**BIM2, Transcription factor BIM2, Arabidopsis thaliana [Q9CAA4]**

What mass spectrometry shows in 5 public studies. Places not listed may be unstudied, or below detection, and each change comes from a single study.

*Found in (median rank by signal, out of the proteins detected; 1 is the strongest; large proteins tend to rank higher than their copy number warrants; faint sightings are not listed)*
whole plant  no. 3600 of 10000 (1 study)
seedling  no. 2900 of 5000 (1 study)

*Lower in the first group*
8-day-old dark-grown seedlings of Arabidopsis thaliana | lon1-1 mutant vs wild type Col-0 | 1.8x (n=3)

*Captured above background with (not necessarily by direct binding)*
streptavidin pull-downs from 5-day-old Arabidopsis thaliana seedlings | nuclear TurboID-YFP-NLS vs wild type, both with 50 µM biotin for 3 h | 4.2x (n=3)
streptavidin pull-downs from 10-day-old Arabidopsis thaliana seedlings | ACINUSΔRSB-TurboID vs TurboID-YFP control | 2.2x (n=3)